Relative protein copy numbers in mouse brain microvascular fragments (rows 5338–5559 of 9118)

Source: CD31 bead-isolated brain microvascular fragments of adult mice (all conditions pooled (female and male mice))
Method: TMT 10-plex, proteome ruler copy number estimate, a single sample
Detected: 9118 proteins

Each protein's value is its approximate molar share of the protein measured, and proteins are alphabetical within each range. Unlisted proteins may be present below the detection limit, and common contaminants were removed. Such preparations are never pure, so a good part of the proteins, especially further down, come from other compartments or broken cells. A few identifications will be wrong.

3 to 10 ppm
{"gene": "6430548M08Rik", "protein": "RIKEN cDNA 6430548M08 gene"}
{"gene": "9930111J21Rik1", "protein": "RIKEN cDNA 9930111J21 gene 1"}
{"gene": "Abhd4", "protein": "abhydrolase domain containing 4"}
{"gene": "Abraxas1", "protein": "BRCA1-A complex subunit Abraxas 1"}
{"gene": "Abt1", "protein": "Activator of basal transcription 1"}
{"gene": "Adgrl2", "protein": "adhesion G protein-coupled receptor L2"}
{"gene": "Adh7", "protein": "All-trans-retinol dehydrogenase [NAD(+)] ADH7"}
{"gene": "Adhfe1", "protein": "alcohol dehydrogenase, iron containing, 1"}
{"gene": "AI597479", "protein": "Ashwin"}
{"gene": "Aifm3", "protein": "Apoptosis-inducing factor 3"}
{"gene": "Akap10", "protein": "A-kinase anchor protein 10, mitochondrial"}
{"gene": "Akap9", "protein": "A kinase (PRKA) anchor protein (yotiao) 9"}
{"gene": "Alkbh5", "protein": "RNA demethylase ALKBH5"}
{"gene": "Anapc1", "protein": "Anaphase-promoting complex subunit 1"}
{"gene": "Apbb2", "protein": "amyloid beta (A4) precursor protein-binding, family B, member 2"}
{"gene": "Araf", "protein": "Serine/threonine-protein kinase A-Raf"}
{"gene": "Arap1", "protein": "Arf-GAP with Rho-GAP domain, ANK repeat and PH domain-containing protein 1"}
{"gene": "Arhgap45", "protein": "Rho GTPase activating protein 45"}
{"gene": "Babam2", "protein": "BRISC and BRCA1-A complex member 2"}
{"gene": "Bcas3", "protein": "BCAS3 microtubule associated cell migration factor"}
{"gene": "Bhlhe41", "protein": "basic helix-loop-helix family, member e41"}
{"gene": "Brap", "protein": "BRCA1-associated protein"}
{"gene": "C1qtnf4", "protein": "Complement C1q tumor necrosis factor-related protein 4"}
{"gene": "Caskin1", "protein": "Caskin-1"}
{"gene": "Ccdc117", "protein": "Coiled-coil domain-containing protein 117"}
{"gene": "Ccnt1", "protein": "Cyclin-T1"}
{"gene": "Cd84", "protein": "CD84 antigen"}
{"gene": "Cep250", "protein": "Centrosome-associated protein CEP250"}
{"gene": "Cep41", "protein": "Centrosomal protein of 41 kDa"}
{"gene": "Cnksr3", "protein": "Connector enhancer of kinase suppressor of ras 3"}
{"gene": "Cnot6l", "protein": "CCR4-NOT transcription complex subunit 6-like"}
{"gene": "Cog1", "protein": "Conserved oligomeric Golgi complex subunit 1"}
{"gene": "Coq5", "protein": "2-methoxy-6-polyprenyl-1,4-benzoquinol methylase, mitochondrial"}
{"gene": "Coq8b", "protein": "coenzyme Q8B"}
{"gene": "Cr1l", "protein": "Complement component receptor 1-like protein"}
{"gene": "Ctdspl", "protein": "CTD (carboxy-terminal domain, RNA polymerase II, polypeptide A) small phosphatase-like"}
{"gene": "Ctla2a", "protein": "Protein CTLA-2-alpha"}
{"gene": "Ctsc", "protein": "Dipeptidyl peptidase 1"}
{"gene": "Cyfip2", "protein": "Cytoplasmic FMR1-interacting protein 2"}
{"gene": "Cyth1", "protein": "Cytohesin-1"}
{"gene": "Dcaf11", "protein": "DDB1- and CUL4-associated factor 11"}
{"gene": "Dcun1d5", "protein": "DCN1-like protein 5"}
{"gene": "Dhx36", "protein": "ATP-dependent DNA/RNA helicase DHX36"}
{"gene": "Dlg3", "protein": "discs large MAGUK scaffold protein 3"}
{"gene": "Dlgap4", "protein": "DLG associated protein 4"}
{"gene": "Dnajb14", "protein": "DnaJ homolog subfamily B member 14"}
{"gene": "Dohh", "protein": "deoxyhypusine hydroxylase/monooxygenase"}
{"gene": "Dpp10", "protein": "dipeptidylpeptidase 10"}
{"gene": "Dpy19l4", "protein": "Probable C-mannosyltransferase DPY19L4"}
{"gene": "Dut", "protein": "Deoxyuridine 5'-triphosphate nucleotidohydrolase"}
{"gene": "Dync1i1", "protein": "Cytoplasmic dynein 1 intermediate chain 1"}
{"gene": "Eapp", "protein": "E2F-associated phosphoprotein"}
{"gene": "Ehbp1l1", "protein": "EH domain binding protein 1-like 1"}
{"gene": "Ehhadh", "protein": "Peroxisomal bifunctional enzyme"}
{"gene": "Elovl1", "protein": "Very long chain fatty acid elongase 1"}
{"gene": "Enpp5", "protein": "Ectonucleotide pyrophosphatase/phosphodiesterase family member 5"}
{"gene": "Epha4", "protein": "Ephrin type-A receptor 4"}
{"gene": "Fadd", "protein": "FAS-associated death domain protein"}
{"gene": "Fam168a", "protein": "Protein FAM168A"}
{"gene": "Fam241a", "protein": "Uncharacterized protein FAM241A"}
{"gene": "Ferry3", "protein": "FERRY endosomal RAB5 effector complex subunit 3"}
{"gene": "Fes", "protein": "feline sarcoma oncogene"}
{"gene": "Fgg", "protein": "Fibrinogen gamma chain"}
{"gene": "Fgr", "protein": "Tyrosine-protein kinase Fgr"}
{"gene": "Ftsj3", "protein": "pre-rRNA 2'-O-ribose RNA methyltransferase FTSJ3"}
{"gene": "Fxyd5", "protein": "FXYD domain-containing ion transport regulator 5"}
{"gene": "Gadd45gip1", "protein": "Large ribosomal subunit protein mL64"}
{"gene": "Galnt7", "protein": "N-acetylgalactosaminyltransferase 7"}
{"gene": "Galt", "protein": "galactose-1-phosphate uridyl transferase"}
{"gene": "Gatc", "protein": "Glutamyl-tRNA(Gln) amidotransferase subunit C, mitochondrial"}
{"gene": "Gimap9", "protein": "GTPase IMAP family member 9"}
{"gene": "Gm8797", "protein": "predicted pseudogene 8797"}
{"gene": "Gramd1a", "protein": "GRAM domain containing 1A"}
{"gene": "Grcc10", "protein": "Protein C10"}
{"gene": "Gtf2e2", "protein": "General transcription factor IIE subunit 2"}
{"gene": "Gtf2h3", "protein": "General transcription factor IIH subunit 3"}
{"gene": "Hdac11", "protein": "Histone deacetylase 11"}
{"gene": "Hmbox1", "protein": "homeobox containing 1"}
{"gene": "Hsf1", "protein": "heat shock factor 1"}
{"gene": "Ids", "protein": "Iduronate 2-sulfatase"}
{"gene": "Ift25", "protein": "Intraflagellar transport protein 25 homolog"}
{"gene": "Igf2r", "protein": "Cation-independent mannose-6-phosphate receptor"}
{"gene": "Ighg2c", "protein": "immunoglobulin heavy constant gamma 2C"}
{"gene": "Igsf8", "protein": "immunoglobulin superfamily, member 8"}
{"gene": "Il17rd", "protein": "Interleukin-17 receptor D"}
{"gene": "Ina", "protein": "Alpha-internexin"}
{"gene": "Ing5", "protein": "Inhibitor of growth protein 5"}
{"gene": "Itih5", "protein": "Inter-alpha-trypsin inhibitor heavy chain H5"}
{"gene": "Itpkb", "protein": "inositol 1,4,5-trisphosphate 3-kinase B"}
{"gene": "Jade2", "protein": "jade family PHD finger 2"}
{"gene": "Katnb1", "protein": "Katanin p80 WD40 repeat-containing subunit B1"}
{"gene": "Kbtbd2", "protein": "Kelch repeat and BTB domain-containing protein 2"}
{"gene": "Kctd5", "protein": "potassium channel tetramerisation domain containing 5"}
{"gene": "Khnyn", "protein": "Protein KHNYN"}
{"gene": "Kifc3", "protein": "Kinesin-like protein KIFC3"}
{"gene": "Klhdc8b", "protein": "kelch domain containing 8B"}
{"gene": "Klhl25", "protein": "Kelch-like protein 25"}
{"gene": "Kyat3", "protein": "Kynurenine--oxoglutarate transaminase 3"}
{"gene": "Lama2", "protein": "laminin, alpha 2"}
{"gene": "Lifr", "protein": "Leukemia inhibitory factor receptor"}
{"gene": "Limk2", "protein": "LIM domain kinase 2"}
{"gene": "Lnx2", "protein": "Ligand of Numb protein X 2"}
{"gene": "Lratd2", "protein": "LRAT domain containing 1"}
{"gene": "Macf1", "protein": "microtubule-actin crosslinking factor 1"}
{"gene": "Maged2", "protein": "MAGE family member D2"}
{"gene": "Map3k7", "protein": "Mitogen-activated protein kinase kinase kinase 7"}
{"gene": "Mars2", "protein": "Methionine--tRNA ligase, mitochondrial"}
{"gene": "Mcm6", "protein": "minichromosome maintenance complex component 6"}
{"gene": "Mcmbp", "protein": "Mini-chromosome maintenance complex-binding protein"}
{"gene": "Med17", "protein": "Mediator of RNA polymerase II transcription subunit 17"}
{"gene": "Mettl16", "protein": "RNA N(6)-adenosine-methyltransferase METTL16"}
{"gene": "Mink1", "protein": "misshapen-like kinase 1 (zebrafish)"}
{"gene": "Mkln1", "protein": "Muskelin"}
{"gene": "Mocos", "protein": "Molybdenum cofactor sulfurase"}
{"gene": "Mocs1", "protein": "Molybdenum cofactor biosynthesis protein 1"}
{"gene": "Morc3", "protein": "microrchidia 3"}
{"gene": "Mpeg1", "protein": "macrophage expressed gene 1"}
{"gene": "Mrgbp", "protein": "MRG/MORF4L-binding protein"}
{"gene": "Mrpl11", "protein": "Large ribosomal subunit protein uL11m"}
{"gene": "Mrpl49", "protein": "Large ribosomal subunit protein mL49"}
{"gene": "Mrps18b", "protein": "Small ribosomal subunit protein mS40"}
{"gene": "Mrps2", "protein": "Small ribosomal subunit protein uS2m"}
{"gene": "Mtcl2", "protein": "Microtubule cross-linking factor 2"}
{"gene": "Mtfp1", "protein": "Mitochondrial fission process protein 1"}
{"gene": "Mthfd2l", "protein": "Bifunctional methylenetetrahydrofolate dehydrogenase/cyclohydrolase 2, mitochondrial"}
{"gene": "Mtmr14", "protein": "myotubularin related protein 14"}
{"gene": "Mtnd4", "protein": "NADH-ubiquinone oxidoreductase chain 4"}
{"gene": "Naa20", "protein": "N-alpha-acetyltransferase 20"}
{"gene": "Naa30", "protein": "N-alpha-acetyltransferase 30"}
{"gene": "Nat1", "protein": "Arylamine N-acetyltransferase 1"}
{"gene": "Nbn", "protein": "Nibrin"}
{"gene": "Ndufab1", "protein": "NADH:ubiquinone oxidoreductase subunit AB1"}
{"gene": "Nkap", "protein": "NF-kappa-B-activating protein"}
{"gene": "Nova1", "protein": "RNA-binding protein Nova-1"}
{"gene": "Nudt7", "protein": "Peroxisomal coenzyme A diphosphatase NUDT7"}
{"gene": "Nup188", "protein": "Nucleoporin NUP188"}
{"gene": "Oasl1", "protein": "2'-5'-oligoadenylate synthase-like protein 1"}
{"gene": "Oasl2", "protein": "2'-5'-oligoadenylate synthase-like protein 2"}
{"gene": "Ogg1", "protein": "N-glycosylase/DNA lyase"}
{"gene": "Ophn1", "protein": "Oligophrenin-1"}
{"gene": "Osbpl2", "protein": "Oxysterol-binding protein-related protein 2"}
{"gene": "P4ha1", "protein": "Prolyl 4-hydroxylase subunit alpha-1"}
{"gene": "Pan3", "protein": "PAN3 poly(A) specific ribonuclease subunit"}
{"gene": "Pcgf5", "protein": "polycomb group ring finger 5"}
{"gene": "Pcmtd2", "protein": "Protein-L-isoaspartate O-methyltransferase domain-containing protein 2"}
{"gene": "Pid1", "protein": "PTB-containing, cubilin and LRP1-interacting protein"}
{"gene": "Pigb", "protein": "phosphatidylinositol glycan anchor biosynthesis, class B"}
{"gene": "Pih1d1", "protein": "PIH1 domain-containing protein 1"}
{"gene": "Pikfyve", "protein": "phosphoinositide kinase, FYVE type zinc finger containing"}
{"gene": "Pla2g7", "protein": "Platelet-activating factor acetylhydrolase"}
{"gene": "Plcb1", "protein": "1-phosphatidylinositol 4,5-bisphosphate phosphodiesterase beta-1"}
{"gene": "Plec", "protein": "Plectin"}
{"gene": "Plpp1", "protein": "Phospholipid phosphatase 1"}
{"gene": "Pogz", "protein": "pogo transposable element with ZNF domain"}
{"gene": "Pole3", "protein": "polymerase (DNA directed), epsilon 3 (p17 subunit)"}
{"gene": "Ppfia1", "protein": "protein tyrosine phosphatase, receptor type, f polypeptide (PTPRF), interacting protein (liprin), alpha 1"}
{"gene": "Ppip5k2", "protein": "Inositol hexakisphosphate and diphosphoinositol-pentakisphosphate kinase 2"}
{"gene": "Prkar1b", "protein": "protein kinase, cAMP dependent regulatory, type I beta"}
{"gene": "Prrc2c", "protein": "proline-rich coiled-coil 2C"}
{"gene": "Ptp4a1", "protein": "Protein tyrosine phosphatase type IVA 1"}
{"gene": "Pyhin1", "protein": "Pyrin and HIN domain-containing protein 1"}
{"gene": "Rbm28", "protein": "RNA-binding protein 28"}
{"gene": "Reps1", "protein": "RalBP1-associated Eps domain-containing protein 1"}
{"gene": "Rgs19", "protein": "Regulator of G-protein signaling 19"}
{"gene": "Rnaseh2a", "protein": "ribonuclease H2, large subunit"}
{"gene": "Rnf181", "protein": "E3 ubiquitin-protein ligase RNF181"}
{"gene": "Rsph1", "protein": "radial spoke head 1 homolog (Chlamydomonas)"}
{"gene": "Rundc3a", "protein": "RUN domain-containing protein 3A"}
{"gene": "Ryk", "protein": "receptor-like tyrosine kinase"}
{"gene": "Scaf4", "protein": "SR-related and CTD-associated factor 4"}
{"gene": "Scn3b", "protein": "sodium channel, voltage-gated, type III, beta"}
{"gene": "Sec14l1", "protein": "SEC14-like protein 1"}
{"gene": "Sec61a1", "protein": "Protein transport protein Sec61 subunit alpha isoform 1"}
{"gene": "Serpinb9b", "protein": "serine (or cysteine) peptidase inhibitor, clade B, member 9b"}
{"gene": "Sik3", "protein": "SIK family kinase 3"}
{"gene": "Sirt1", "protein": "sirtuin 1"}
{"gene": "Slc25a16", "protein": "solute carrier family 25 (mitochondrial carrier, Graves disease autoantigen), member 16"}
{"gene": "Slc2a5", "protein": "Solute carrier family 2, facilitated glucose transporter member 5"}
{"gene": "Slc35a1", "protein": "CMP-sialic acid transporter"}
{"gene": "Slc52a2", "protein": "Solute carrier family 52, riboflavin transporter, member 2"}
{"gene": "Slc66a2", "protein": "Solute carrier family 66 member 2"}
{"gene": "Slc7a10", "protein": "solute carrier family 7 (cationic amino acid transporter, y+ system), member 10"}
{"gene": "Spats2", "protein": "Spermatogenesis-associated serine-rich protein 2"}
{"gene": "Sra1", "protein": "steroid receptor RNA activator 1"}
{"gene": "Stab1", "protein": "stabilin 1"}
{"gene": "Stard13", "protein": "StAR-related lipid transfer protein 13"}
{"gene": "Synpr", "protein": "synaptoporin"}
{"gene": "Synrg", "protein": "synergin, gamma"}
{"gene": "Tanc1", "protein": "tetratricopeptide repeat, ankyrin repeat and coiled-coil containing 1"}
{"gene": "Tbrg4", "protein": "FAST kinase domain-containing protein 4"}
{"gene": "Tcn2", "protein": "Transcobalamin-2"}
{"gene": "Tdrd3", "protein": "Tudor domain-containing protein 3"}
{"gene": "Tdrkh", "protein": "tudor and KH domain containing protein"}
{"gene": "Tent4b", "protein": "terminal nucleotidyltransferase 4B"}
{"gene": "Thg1l", "protein": "tRNA-histidine guanylyltransferase 1-like (S. cerevisiae)"}
{"gene": "Timmdc1", "protein": "Complex I assembly factor TIMMDC1, mitochondrial"}
{"gene": "Tk2", "protein": "thymidine kinase 2, mitochondrial"}
{"gene": "Tmem120a", "protein": "Transmembrane protein 120A"}
{"gene": "Tmem209", "protein": "Transmembrane protein 209"}
{"gene": "Tmem38b", "protein": "Trimeric intracellular cation channel type B"}
{"gene": "Tmem70", "protein": "Transmembrane protein 70, mitochondrial"}
{"gene": "Tmem72", "protein": "Transmembrane protein 72"}
{"gene": "Tmtc2", "protein": "Protein O-mannosyl-transferase TMTC2"}
{"gene": "Tom1", "protein": "Target of Myb1 membrane trafficking protein"}
{"gene": "Trip12", "protein": "E3 ubiquitin-protein ligase TRIP12"}
{"gene": "Trmt1l", "protein": "tRNA methyltransferase 1 like"}
{"gene": "Trmu", "protein": "Mitochondrial tRNA-specific 2-thiouridylase 1"}
{"gene": "Ttl", "protein": "Tubulin--tyrosine ligase"}
{"gene": "Tubgcp2", "protein": "tubulin, gamma complex associated protein 2"}
{"gene": "Tyw3", "protein": "tRNA-yW synthesizing protein 3 homolog (S. cerevisiae)"}
{"gene": "Ubqln1", "protein": "Ubiquilin-1"}
{"gene": "Usp18", "protein": "Ubl carboxyl-terminal hydrolase 18"}
{"gene": "Utp18", "protein": "U3 small nucleolar RNA-associated protein 18 homolog"}
{"gene": "Uvrag", "protein": "UV radiation resistance-associated protein"}
{"gene": "Uxs1", "protein": "UDP-glucuronic acid decarboxylase 1"}
{"gene": "Vps13a", "protein": "Intermembrane lipid transfer protein VPS13A"}
{"gene": "Wdr53", "protein": "WD repeat-containing protein 53"}
{"gene": "Wdr73", "protein": "Integrator complex assembly factor WDR73"}
{"gene": "Xiap", "protein": "E3 ubiquitin-protein ligase XIAP"}
{"gene": "Zc3h7b", "protein": "zinc finger CCCH type containing 7B"}
{"gene": "Zc3hc1", "protein": "zinc finger, C3HC type 1"}
{"gene": "Zdhhc9", "protein": "Palmitoyltransferase ZDHHC9"}